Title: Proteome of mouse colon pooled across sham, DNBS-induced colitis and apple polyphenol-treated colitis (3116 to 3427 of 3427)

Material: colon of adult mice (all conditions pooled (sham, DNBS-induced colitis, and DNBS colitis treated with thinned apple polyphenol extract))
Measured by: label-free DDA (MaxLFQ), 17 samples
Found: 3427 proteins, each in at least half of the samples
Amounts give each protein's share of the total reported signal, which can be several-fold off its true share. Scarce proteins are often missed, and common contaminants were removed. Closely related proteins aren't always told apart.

3116. Abcb8 Mitochondrial potassium channel ATP-binding subunit: 5.7 ppm
3117. Gucy1a1 Guanylate cyclase soluble subunit alpha-1: 5.7 ppm, found in 13 of 17
3118. Araf Serine/threonine-protein kinase A-Raf: 5.7 ppm, found in 13 of 17
3119. Triobp TRIO and F-actin-binding protein: 5.7 ppm
3120. Dpm3 Dolichol-phosphate mannosyltransferase subunit 3: 5.7 ppm, found in 16 of 17
3121. Mrps25 Small ribosomal subunit protein mS25: 5.7 ppm, found in 16 of 17
3122. Dnmt1 DNA (cytosine-5)-methyltransferase 1: 5.6 ppm, found in 13 of 17
3123. Steap3 Metalloreductase STEAP3: 5.6 ppm, found in 16 of 17
3124. Trappc5 Trafficking protein particle complex subunit 5: 5.6 ppm
3125. Cryzl2 Quinone oxidoreductase-like protein 2: 5.6 ppm, found in 11 of 17
3126. Clasp2 CLIP-associating protein 2: 5.6 ppm, found in 15 of 17
3127. Cav2 Caveolin-2: 5.6 ppm, found in 11 of 17
3128. Kpna1 Importin subunit alpha-5: 5.6 ppm
3129. Serpina3g Serine protease inhibitor A3G: 5.6 ppm, found in 15 of 17
3130. Ca13 Carbonic anhydrase 13: 5.6 ppm, found in 12 of 17
3131. Gatd1 Glutamine amidotransferase-like class 1 domain-containing protein 1: 5.6 ppm, found in 11 of 17
3132. Swap70 Switch-associated protein 70: 5.5 ppm, found in 14 of 17
3133. Slc35c1 GDP-fucose transporter 1: 5.5 ppm, found in 9 of 17
3134. Coa6 Cytochrome c oxidase assembly factor 6 homolog: 5.5 ppm, found in 14 of 17
3135. Atg4b Cysteine protease: 5.5 ppm, found in 14 of 17
3136. Dnajb5 DnaJ homolog subfamily B member 5: 5.5 ppm, found in 13 of 17
3137. Nudcd2 NudC domain-containing protein 2: 5.5 ppm, found in 14 of 17
3138. Aldh3b2 Aldehyde dehydrogenase family 3 member B2: 5.5 ppm, found in 13 of 17
3139. Nos1 Nitric oxide synthase 1: 5.5 ppm, found in 16 of 17
3140. Scfd2 Sec1 family domain-containing protein 2: 5.5 ppm, found in 16 of 17
3141. Stat6 Signal transducer and transcription activator 6: 5.5 ppm, found in 12 of 17
3142. Mrpl22 Large ribosomal subunit protein uL22m: 5.4 ppm, found in 13 of 17
3143. Sphk2 Sphingosine kinase 2: 5.4 ppm, found in 11 of 17
3144. Cers6 Ceramide synthase 6: 5.4 ppm
3145. Bin2 Bridging integrator 2: 5.4 ppm, found in 13 of 17
3146. Cyp3a13 Cytochrome P450 3A13: 5.4 ppm, found in 11 of 17
3147. Sccpdh Saccharopine dehydrogenase-like oxidoreductase: 5.4 ppm, found in 13 of 17
3148. Prkab1 5'-AMP-activated protein kinase subunit beta-1: 5.4 ppm, found in 10 of 17
3149. Exoc5 Exocyst complex component 5: 5.4 ppm, found in 12 of 17
3150. Ovca2 Esterase OVCA2: 5.4 ppm, found in 11 of 17
3151. Dctn6 Dynactin subunit 6: 5.4 ppm, found in 16 of 17
3152. Xrcc6 X-ray repair cross-complementing protein 6: 5.3 ppm, found in 10 of 17
3153. Glrx5 Glutaredoxin-related protein 5, mitochondrial: 5.3 ppm, found in 9 of 17
3154. Dnajc2 DnaJ homolog subfamily C member 2: 5.3 ppm, found in 15 of 17
3155. Cdk5 Cyclin-dependent kinase 5: 5.3 ppm, found in 16 of 17
3156. Slc2a1 Solute carrier family 2, facilitated glucose transporter member 1: 5.3 ppm, found in 12 of 17
3157. Eif4g3 Eukaryotic translation initiation factor 4 gamma 3: 5.3 ppm, found in 11 of 17
3158. Tyms Thymidylate synthase: 5.3 ppm, found in 12 of 17
3159. Tsga10 Testis-specific gene 10 protein: 5.3 ppm, found in 9 of 17
3160. Lsm3 U6 snRNA-associated Sm-like protein LSm3: 5.3 ppm
3161. Luzp1 Leucine zipper protein 1: 5.3 ppm, found in 13 of 17
3162. 1810065E05Rik RIKEN cDNA 1810065E05 gene: 5.3 ppm, found in 10 of 17
3163. Clcn2 Chloride channel protein 2: 5.2 ppm, found in 10 of 17
3164. Thoc6 THO complex subunit 6 homolog: 5.2 ppm, found in 14 of 17
3165. Ppip5k2 Inositol hexakisphosphate and diphosphoinositol-pentakisphosphate kinase 2: 5.2 ppm
3166. Ube3a Ubiquitin-protein ligase E3A: 5.2 ppm, found in 13 of 17
3167. Cstf2 Cleavage stimulation factor subunit 2: 5.2 ppm, found in 16 of 17
3168. P18524 Ig heavy chain V region RF: 5.2 ppm, found in 14 of 17
3169. Znf326 DBIRD complex subunit ZNF326: 5.2 ppm, found in 13 of 17
3170. Vamp7 Vesicle-associated membrane protein 7: 5.2 ppm
3171. Chmp6 Charged multivesicular body protein 6: 5.2 ppm, found in 15 of 17
3172. Nup88 Nuclear pore complex protein Nup88: 5.2 ppm, found in 11 of 17
3173. Brcc3 Lys-63-specific deubiquitinase BRCC36: 5.2 ppm, found in 15 of 17
3174. Rnasel 2-5A-dependent ribonuclease: 5.1 ppm, found in 15 of 17
3175. Prrc2a Protein PRRC2A: 5.1 ppm, found in 12 of 17
3176. Faah Fatty-acid amide hydrolase 1: 5.1 ppm, found in 15 of 17
3177. Timm13 Mitochondrial import inner membrane translocase subunit Tim13: 5.1 ppm, found in 10 of 17
3178. Arhgap17 Rho GTPase-activating protein 17: 5.1 ppm, found in 12 of 17
3179. Hspa14 Heat shock 70 kDa protein 14: 5.1 ppm, found in 9 of 17
3180. Bcas2 Pre-mRNA-splicing factor SPF27: 5.1 ppm, found in 16 of 17
3181. Adam9 Disintegrin and metalloproteinase domain-containing protein 9: 5.1 ppm, found in 15 of 17
3182. Dock8 Dedicator of cytokinesis protein 8: 5.1 ppm, found in 13 of 17
3183. Nolc1 Nucleolar and coiled-body phosphoprotein 1: 5.1 ppm, found in 12 of 17
3184. Myef2 Myelin expression factor 2: 5.1 ppm, found in 16 of 17
3185. Mrc2 C-type mannose receptor 2: 5.1 ppm, found in 16 of 17
3186. Tmtc3 Protein O-mannosyl-transferase TMTC3: 5.1 ppm, found in 12 of 17
3187. Nfu1 NFU1 iron-sulfur cluster scaffold homolog, mitochondrial: 5 ppm, found in 10 of 17
3188. Map1s Microtubule-associated protein 1S: 5 ppm, found in 9 of 17
3189. Nelfb Negative elongation factor B: 5 ppm, found in 15 of 17
3190. Rars2 Probable arginine--tRNA ligase, mitochondrial: 5 ppm, found in 11 of 17
3191. Mrpl51 Large ribosomal subunit protein mL51: 5 ppm, found in 13 of 17
3192. Exosc5 Exosome complex component RRP46: 5 ppm, found in 12 of 17
3193. IGHE Immunoglobulin heavy constant epsilon: 5 ppm, found in 9 of 17
3194. Slc44a2 Choline transporter-like protein 2: 5 ppm, found in 13 of 17
3195. Fcgrt IgG receptor FcRn large subunit p51: 4.9 ppm, found in 10 of 17
3196. Commd3 COMM domain-containing protein 3: 4.9 ppm
3197. Arl2 ADP-ribosylation factor-like protein 2: 4.9 ppm, found in 16 of 17
3198. Lyplal1 Lysophospholipase-like protein 1: 4.9 ppm, found in 12 of 17
3199. Atp2c2 Calcium-transporting ATPase type 2C member 2: 4.9 ppm, found in 13 of 17
3200. Cnot9 CCR4-NOT transcription complex subunit 9: 4.9 ppm, found in 10 of 17
3201. Minpp1 Multiple inositol polyphosphate phosphatase 1: 4.9 ppm, found in 15 of 17
3202. Ccdc51 Mitochondrial potassium channel: 4.9 ppm
3203. Pak4 Serine/threonine-protein kinase PAK 4: 4.9 ppm
3204. Dab2 Disabled homolog 2: 4.9 ppm, found in 16 of 17
3205. Hat1 Histone acetyltransferase type B catalytic subunit: 4.9 ppm, found in 9 of 17
3206. Plaat3 Phospholipase A and acyltransferase 3: 4.9 ppm, found in 14 of 17
3207. Nfs1 Cysteine desulfurase: 4.9 ppm, found in 9 of 17
3208. Nexn Nexilin: 4.9 ppm, found in 14 of 17
3209. Rrp12 RRP12-like protein: 4.9 ppm, found in 13 of 17
3210. Sra1 Steroid receptor RNA activator 1: 4.8 ppm, found in 14 of 17
3211. Exoc1 Exocyst complex component 1: 4.8 ppm, found in 9 of 17
3212. Ppp2r5e Serine/threonine-protein phosphatase 2A 56 kDa regulatory subunit epsilon isoform: 4.8 ppm, found in 11 of 17
3213. Ighv4-1 Ig heavy chain V region MOPC 173: 4.8 ppm, found in 9 of 17
3214. Ilkap Integrin-linked kinase-associated serine/threonine phosphatase 2C: 4.8 ppm
3215. Rbpms RNA-binding protein with multiple splicing: 4.8 ppm, found in 15 of 17
3216. Dpp9 Dipeptidyl peptidase 9: 4.7 ppm, found in 16 of 17
3217. Ubr5 E3 ubiquitin-protein ligase UBR5: 4.7 ppm, found in 15 of 17
3218. Igkv4-61 Ig kappa chain V-IV region S107B: 4.7 ppm, found in 10 of 17
3219. Cd109 CD109 antigen: 4.7 ppm, found in 16 of 17
3220. Dock5 Dedicator of cytokinesis protein 5: 4.7 ppm, found in 9 of 17
3221. L2hgdh L-2-hydroxyglutarate dehydrogenase, mitochondrial: 4.7 ppm, found in 15 of 17
3222. Bcs1l Mitochondrial chaperone BCS1: 4.7 ppm, found in 15 of 17
3223. Gbp3 Guanylate-binding protein 3: 4.6 ppm, found in 14 of 17
3224. Bccip BRCA2 and CDKN1A-interacting protein: 4.6 ppm, found in 10 of 17
3225. Slc25a22 Mitochondrial glutamate carrier 1: 4.6 ppm
3226. Limd1 LIM domain-containing protein 1: 4.6 ppm, found in 9 of 17
3227. Mrps31 Small ribosomal subunit protein mS31: 4.6 ppm, found in 14 of 17
3228. Enoph1 Enolase-phosphatase E1: 4.6 ppm, found in 11 of 17
3229. Praf2 PRA1 family protein 2: 4.6 ppm
3230. Mms19 MMS19 nucleotide excision repair protein homolog: 4.6 ppm
3231. Itm2b Integral membrane protein 2B: 4.6 ppm, found in 10 of 17
3232. Fam91a1 Protein FAM91A1: 4.6 ppm, found in 16 of 17
3233. Rmdn3 Regulator of microtubule dynamics protein 3: 4.6 ppm
3234. Shc1 SHC-transforming protein 1: 4.6 ppm, found in 11 of 17
3235. Git1 ARF GTPase-activating protein GIT1: 4.6 ppm, found in 14 of 17
3236. Erlin1 Erlin-1: 4.6 ppm, found in 9 of 17
3237. Rims1 Regulating synaptic membrane exocytosis protein 1: 4.6 ppm, found in 11 of 17
3238. Gfer FAD-linked sulfhydryl oxidase ALR: 4.6 ppm, found in 12 of 17
3239. Iah1 Isoamyl acetate-hydrolyzing esterase 1 homolog: 4.5 ppm, found in 12 of 17
3240. Siglec1 Sialoadhesin: 4.5 ppm, found in 10 of 17
3241. Slc1a4 Neutral amino acid transporter A: 4.5 ppm, found in 10 of 17
3242. Apip Methylthioribulose-1-phosphate dehydratase: 4.5 ppm
3243. Msh2 DNA mismatch repair protein Msh2: 4.5 ppm, found in 11 of 17
3244. Enpep Glutamyl aminopeptidase: 4.5 ppm, found in 9 of 17
3245. Chp2 Calcineurin B homologous protein 2: 4.5 ppm, found in 11 of 17
3246. Gmfg Glia maturation factor gamma: 4.5 ppm, found in 11 of 17
3247. Pdk2 [Pyruvate dehydrogenase (acetyl-transferring)] kinase isozyme 2, mitochondrial: 4.5 ppm, found in 10 of 17
3248. Kif21a Kinesin-like protein KIF21A: 4.5 ppm, found in 15 of 17
3249. Tmlhe Trimethyllysine dioxygenase, mitochondrial: 4.4 ppm
3250. Hectd1 E3 ubiquitin-protein ligase HECTD1: 4.4 ppm, found in 14 of 17
3251. Dtd1 D-aminoacyl-tRNA deacylase 1: 4.4 ppm
3252. Smarcc1 SWI/SNF complex subunit SMARCC1: 4.4 ppm, found in 14 of 17
3253. Rap1gap Rap1 GTPase-activating protein 1: 4.4 ppm, found in 9 of 17
3254. Loxl2 Lysyl oxidase homolog 2: 4.4 ppm, found in 11 of 17
3255. Aebp1 Adipocyte enhancer-binding protein 1: 4.4 ppm, found in 11 of 17
3256. Cnot2 CCR4-NOT transcription complex subunit 2: 4.4 ppm, found in 9 of 17
3257. Dhx36 ATP-dependent DNA/RNA helicase DHX36: 4.4 ppm, found in 16 of 17
3258. Gsdmc3 Gasdermin-C3: 4.4 ppm, found in 10 of 17
3259. Mov10 Putative helicase MOV-10: 4.3 ppm, found in 11 of 17
3260. Ccs Copper chaperone for superoxide dismutase: 4.3 ppm, found in 10 of 17
3261. Mrpl44 Large ribosomal subunit protein mL44: 4.3 ppm, found in 14 of 17
3262. Mrps22 Small ribosomal subunit protein mS22: 4.3 ppm, found in 12 of 17
3263. Sephs2 Selenide, water dikinase 2: 4.3 ppm, found in 9 of 17
3264. Stab1 Stabilin-1: 4.3 ppm, found in 14 of 17
3265. Tubg2/Tubg1 Tubulin gamma-2 chain: 4.3 ppm
3266. Mff Mitochondrial fission factor: 4.3 ppm, found in 9 of 17
3267. Hspa13 Heat shock 70 kDa protein 13: 4.2 ppm, found in 13 of 17
3268. Htt Huntingtin: 4.2 ppm, found in 14 of 17
3269. Ltn1 E3 ubiquitin-protein ligase listerin: 4.2 ppm, found in 16 of 17
3270. Mpp7 MAGUK p55 subfamily member 7: 4.2 ppm, found in 11 of 17
3271. Psmd10 26S proteasome non-ATPase regulatory subunit 10: 4.2 ppm, found in 10 of 17
3272. Kcmf1 E3 ubiquitin-protein ligase KCMF1: 4.2 ppm, found in 15 of 17
3273. Lpgat1 Acyl-CoA:lysophosphatidylglycerol acyltransferase 1: 4.2 ppm, found in 11 of 17
3274. Ncf4 Neutrophil cytosol factor 4: 4.2 ppm, found in 9 of 17
3275. Smchd1 Structural maintenance of chromosomes flexible hinge domain-containing protein 1: 4.1 ppm, found in 12 of 17
3276. Heatr5b HEAT repeat-containing protein 5B: 4.1 ppm, found in 12 of 17
3277. Vps33b Vacuolar protein sorting-associated protein 33B: 4.1 ppm, found in 11 of 17
3278. Tigar Fructose-2,6-bisphosphatase TIGAR: 4.1 ppm
3279. Glod5 Glyoxalase domain-containing protein 5: 4.1 ppm, found in 11 of 17
3280. Mrpl43 Large ribosomal subunit protein mL43: 4.1 ppm, found in 9 of 17
3281. Wdr11 WD repeat-containing protein 11: 4.1 ppm, found in 11 of 17
3282. Ntmt1 N-terminal Xaa-Pro-Lys N-methyltransferase 1: 4.1 ppm, found in 14 of 17
3283. Bckdk Branched-chain alpha-ketoacid dehydrogenase kinase: 4.1 ppm, found in 12 of 17
3284. Ivns1abp Influenza virus NS1A-binding protein homolog: 4 ppm, found in 10 of 17
3285. Stx17 Syntaxin-17: 4 ppm, found in 12 of 17
3286. Exosc4 Exosome complex component RRP41: 4 ppm, found in 12 of 17
3287. Tia1 Cytotoxic granule-associated RNA binding protein 1: 4 ppm, found in 15 of 17
3288. Itch E3 ubiquitin-protein ligase Itchy: 4 ppm, found in 11 of 17
3289. Cdc73 Parafibromin: 4 ppm, found in 15 of 17
3290. Dpp4 Dipeptidyl peptidase 4: 4 ppm, found in 11 of 17
3291. Gnb4 Guanine nucleotide-binding protein subunit beta-4: 3.9 ppm, found in 10 of 17
3292. Gpld1 Phosphatidylinositol-glycan-specific phospholipase D: 3.9 ppm, found in 11 of 17
3293. Ighv14-4 Immunoglobulin heavy variable 14-4: 3.9 ppm, found in 10 of 17
3294. Rbm12 RNA-binding protein 12: 3.8 ppm, found in 13 of 17
3295. Nherf2 Na(+)/H(+) exchange regulatory cofactor NHE-RF2: 3.8 ppm, found in 10 of 17
3296. Ergic3 Endoplasmic reticulum-Golgi intermediate compartment protein 3: 3.8 ppm
3297. Enpp3 Ectonucleotide pyrophosphatase/phosphodiesterase family member 3: 3.8 ppm, found in 11 of 17
3298. Smc4 Structural maintenance of chromosomes protein 4: 3.8 ppm, found in 9 of 17
3299. Selenos Selenoprotein S: 3.8 ppm, found in 11 of 17
3300. Exosc1 Exosome complex component CSL4: 3.8 ppm, found in 16 of 17
3301. Mrpl14 Large ribosomal subunit protein uL14m: 3.8 ppm, found in 14 of 17
3302. Myo1f Unconventional myosin-If: 3.7 ppm, found in 13 of 17
3303. Syvn1 E3 ubiquitin-protein ligase synoviolin: 3.7 ppm, found in 9 of 17
3304. Ube3c Ubiquitin-protein ligase E3C: 3.7 ppm, found in 10 of 17
3305. Fip1l1 Pre-mRNA 3'-end-processing factor FIP1: 3.7 ppm, found in 10 of 17
3306. Agfg1 Arf-GAP domain and FG repeat-containing protein 1: 3.6 ppm, found in 12 of 17
3307. Ankmy2 Ankyrin repeat and MYND domain-containing protein 2: 3.6 ppm, found in 14 of 17
3308. Rbm15 RNA-binding protein 15: 3.6 ppm
3309. Kctd14 Potassium channel tetramerisation domain containing 14: 3.6 ppm, found in 9 of 17
3310. Cda Cytidine deaminase: 3.6 ppm, found in 12 of 17
3311. Fhip2a FHF complex subunit HOOK interacting protein 2A: 3.6 ppm, found in 10 of 17
3312. Rrp9 U3 small nucleolar RNA-interacting protein 2: 3.6 ppm, found in 16 of 17
3313. Fxyd3 FXYD domain-containing ion transport regulator 3: 3.6 ppm, found in 10 of 17
3314. Snap25 Synaptosomal-associated protein 25: 3.6 ppm, found in 12 of 17
3315. Pno1 RNA-binding protein PNO1: 3.6 ppm, found in 12 of 17
3316. Ccdc25 Coiled-coil domain-containing protein 25: 3.5 ppm, found in 12 of 17
3317. Uckl1 Uridine-cytidine kinase-like 1: 3.5 ppm, found in 10 of 17
3318. Pam Peptidyl-glycine alpha-amidating monooxygenase: 3.5 ppm, found in 9 of 17
3319. Ncapd2 Condensin complex subunit 1: 3.5 ppm
3320. Rfc4 Replication factor C subunit 4: 3.5 ppm, found in 9 of 17
3321. Tmem126a Transmembrane protein 126A: 3.5 ppm
3322. Slc9a3 Sodium/hydrogen exchanger 3: 3.5 ppm, found in 9 of 17
3323. Golim4 Golgi integral membrane protein 4: 3.5 ppm, found in 11 of 17
3324. Tmprss4 Transmembrane protease serine 4: 3.4 ppm, found in 11 of 17
3325. Ric8a Chaperone Ric-8A: 3.4 ppm, found in 9 of 17
3326. Nup58 Nucleoporin p58/p45: 3.4 ppm, found in 9 of 17
3327. Gatad2b Transcriptional repressor p66-beta: 3.4 ppm, found in 9 of 17
3328. Upp1 Uridine phosphorylase 1: 3.4 ppm, found in 9 of 17
3329. Sdr39u1 Epimerase family protein SDR39U1: 3.4 ppm, found in 16 of 17
3330. Htatip2 Protein HTATIP2: 3.4 ppm, found in 11 of 17
3331. Scyl2 SCY1-like protein 2: 3.3 ppm, found in 10 of 17
3332. Slc25a51 Mitochondrial nicotinamide adenine dinucleotide transporter SLC25A51: 3.3 ppm, found in 16 of 17
3333. Renbp N-acylglucosamine 2-epimerase: 3.3 ppm, found in 11 of 17
3334. Rfc5 Replication factor C subunit 5: 3.3 ppm, found in 14 of 17
3335. Stx6 Syntaxin-6: 3.2 ppm, found in 10 of 17
3336. Dhx29 ATP-dependent RNA helicase DHX29: 3.2 ppm, found in 13 of 17
3337. Trip6 Thyroid receptor-interacting protein 6: 3.2 ppm, found in 11 of 17
3338. Mrpl16 Large ribosomal subunit protein uL16m: 3.2 ppm, found in 13 of 17
3339. Prodh Proline dehydrogenase 1, mitochondrial: 3.2 ppm, found in 10 of 17
3340. Esrp2 Epithelial splicing regulatory protein 2: 3.2 ppm, found in 11 of 17
3341. Pigg Phosphatidylinositol glycan anchor biosynthesis, class G: 3.1 ppm, found in 11 of 17
3342. Ipo11 Importin-11: 3.1 ppm, found in 12 of 17
3343. Fuom Fucose mutarotase: 3.1 ppm, found in 14 of 17
3344. Mrps26 Small ribosomal subunit protein mS26: 3.1 ppm, found in 9 of 17
3345. Wbp11 WW domain-binding protein 11: 3 ppm, found in 9 of 17
3346. Cd200 OX-2 membrane glycoprotein: 3 ppm, found in 9 of 17
3347. Fer Tyrosine-protein kinase Fer: 3 ppm, found in 12 of 17
3348. Irf6 Interferon regulatory factor 6: 3 ppm, found in 10 of 17
3349. Drap1 Dr1-associated corepressor: 3 ppm, found in 15 of 17
3350. Itgb5 Integrin beta-5: 3 ppm, found in 13 of 17
3351. Zpr1 Zinc finger protein ZPR1: 2.9 ppm, found in 11 of 17
3352. Zbtb7a Zinc finger and BTB domain-containing protein 7A: 2.9 ppm, found in 15 of 17
3353. Msh6 DNA mismatch repair protein Msh6: 2.9 ppm, found in 13 of 17
3354. Jagn1 Protein jagunal homolog 1: 2.9 ppm
3355. Nrp2 Neuropilin-2: 2.9 ppm, found in 12 of 17
3356. Gtf3c4 General transcription factor 3C polypeptide 4: 2.9 ppm, found in 12 of 17
3357. Armc8 Armadillo repeat-containing protein 8: 2.9 ppm
3358. Prpf38b Pre-mRNA-splicing factor 38B: 2.8 ppm, found in 12 of 17
3359. Ado 2-aminoethanethiol dioxygenase: 2.8 ppm, found in 12 of 17
3360. Srsf4 Serine/arginine-rich splicing factor 4: 2.8 ppm, found in 11 of 17
3361. Snf8 Vacuolar-sorting protein SNF8: 2.8 ppm, found in 9 of 17
3362. Plpp2 Phospholipid phosphatase 2: 2.8 ppm, found in 11 of 17
3363. Alpl Alkaline phosphatase, tissue-nonspecific isozyme: 2.8 ppm, found in 10 of 17
3364. Mrto4 mRNA turnover protein 4 homolog: 2.8 ppm, found in 9 of 17
3365. Adissp Adipose-secreted signaling protein: 2.8 ppm, found in 11 of 17
3366. C1qa Complement C1q subcomponent subunit A: 2.7 ppm, found in 10 of 17
3367. Txnrd2 Thioredoxin reductase 2, mitochondrial: 2.7 ppm, found in 9 of 17
3368. G6pc3 Glucose-6-phosphatase 3: 2.7 ppm, found in 9 of 17
3369. Dock2 Dedicator of cytokinesis protein 2: 2.7 ppm, found in 9 of 17
3370. Cpsf7 Cleavage and polyadenylation specificity factor subunit 7: 2.7 ppm
3371. Dcaf8 DDB1- and CUL4-associated factor 8: 2.6 ppm, found in 12 of 17
3372. Commd4 COMM domain-containing protein 4: 2.6 ppm, found in 13 of 17
3373. Usp19 Ubiquitin carboxyl-terminal hydrolase 19: 2.6 ppm, found in 13 of 17
3374. Supv3l1 ATP-dependent RNA helicase SUPV3L1, mitochondrial: 2.6 ppm, found in 9 of 17
3375. Txnip Thioredoxin-interacting protein: 2.6 ppm, found in 9 of 17
3376. Ppp2r1b Serine/threonine-protein phosphatase 2A 65 kDa regulatory subunit A beta isoform: 2.6 ppm, found in 10 of 17
3377. Ifih1 Interferon-induced helicase C domain-containing protein 1: 2.6 ppm, found in 9 of 17
3378. Pkp1 Plakophilin-1: 2.6 ppm, found in 9 of 17
3379. Cttnbp2nl CTTNBP2 N-terminal-like protein: 2.5 ppm, found in 9 of 17
3380. Cdc123 Translation initiation factor eIF2 assembly protein: 2.5 ppm, found in 12 of 17
3381. Arhgap18 Rho GTPase-activating protein 18: 2.5 ppm, found in 12 of 17
3382. Syn2 Synapsin-2: 2.5 ppm, found in 9 of 17
3383. Tbc1d13 TBC1 domain family member 13: 2.5 ppm, found in 9 of 17
3384. Mfap1b/Mfap1a Microfibrillar-associated protein 1B: 2.5 ppm, found in 10 of 17
3385. Wfs1 Wolframin: 2.4 ppm, found in 9 of 17
3386. Fbxo6 F-box only protein 6: 2.4 ppm, found in 9 of 17
3387. Psme4 Proteasome activator complex subunit 4: 2.4 ppm, found in 10 of 17
3388. Pfdn5 Prefoldin subunit 5: 2.3 ppm, found in 10 of 17
3389. Pld1 Phospholipase D1: 2.3 ppm, found in 12 of 17
3390. Atp2c1 Calcium-transporting ATPase type 2C member 1: 2.3 ppm, found in 10 of 17
3391. Tmem168 Transmembrane protein 168: 2.3 ppm, found in 9 of 17
3392. Ncf1 Neutrophil cytosol factor 1: 2.3 ppm, found in 9 of 17
3393. Pum1 Pumilio homolog 1: 2.3 ppm, found in 10 of 17
3394. Heatr1 HEAT repeat-containing protein 1: 2.2 ppm, found in 12 of 17
3395. Sbf1 Myotubularin-related protein 5: 2.2 ppm, found in 13 of 17
3396. Snx7 Sorting nexin-7: 2.1 ppm, found in 9 of 17
3397. Dolpp1 Dolichyldiphosphatase 1: 2.1 ppm, found in 9 of 17
3398. Lmf1 Lipase maturation factor 1: 2.1 ppm, found in 9 of 17
3399. Rabgap1l Rab GTPase-activating protein 1-like: 2.1 ppm, found in 10 of 17
3400. Rfc3 Replication factor C subunit 3: 2 ppm, found in 12 of 17
3401. Cdkn2aip CDKN2A-interacting protein: 2 ppm, found in 11 of 17
3402. Mcat Malonyl-CoA-acyl carrier protein transacylase, mitochondrial: 1.9 ppm, found in 11 of 17
3403. Ube4a Ubiquitin conjugation factor E4 A: 1.9 ppm, found in 11 of 17
3404. Elovl7 Very long chain fatty acid elongase 7: 1.9 ppm, found in 10 of 17
3405. Serpinb6b NK13: 1.9 ppm, found in 15 of 17
3406. Sparcl1 SPARC-like protein 1: 1.9 ppm, found in 10 of 17
3407. Xab2 Pre-mRNA-splicing factor SYF1: 1.8 ppm, found in 11 of 17
3408. Ctnnal1 Alpha-catulin: 1.8 ppm, found in 11 of 17
3409. Saal1 Protein SAAL1: 1.8 ppm, found in 16 of 17
3410. Apbb1ip Amyloid beta A4 precursor protein-binding family B member 1-interacting protein: 1.8 ppm, found in 9 of 17
3411. Vamp4 Vesicle-associated membrane protein 4: 1.8 ppm, found in 10 of 17
3412. Pdp1 [Pyruvate dehydrogenase [acetyl-transferring]]-phosphatase 1, mitochondrial: 1.7 ppm, found in 9 of 17
3413. Pir Pirin: 1.7 ppm, found in 10 of 17
3414. Gan Gigaxonin: 1.6 ppm, found in 9 of 17
3415. Polr1c DNA-directed RNA polymerases I and III subunit RPAC1: 1.6 ppm, found in 9 of 17
3416. Usp16 Ubiquitin carboxyl-terminal hydrolase 16: 1.6 ppm, found in 11 of 17
3417. Sfxn5 Sideroflexin-5: 1.6 ppm, found in 10 of 17
3418. Noc2l Nucleolar complex protein 2 homolog: 1.6 ppm, found in 9 of 17
3419. Tgtp2/Tgtp1 T-cell-specific guanine nucleotide triphosphate-binding protein 2: 1.5 ppm
3420. Arhgef38 Rho guanine nucleotide exchange factor 38: 1.4 ppm
3421. Apaf1 Apoptotic protease-activating factor 1: 1.4 ppm, found in 10 of 17
3422. Efr3a Protein EFR3 homolog A: 1.3 ppm, found in 12 of 17
3423. Plpp3 Phospholipid phosphatase 3: 1.2 ppm, found in 9 of 17
3424. Btk Tyrosine-protein kinase BTK: 1.1 ppm, found in 15 of 17
3425. Rnf20 E3 ubiquitin-protein ligase BRE1A: 1.1 ppm, found in 9 of 17
3426. Jak1 Tyrosine-protein kinase JAK1: 0.99 ppm, found in 13 of 17
3427. Wdr7 WD repeat-containing protein 7: 0.94 ppm, found in 12 of 17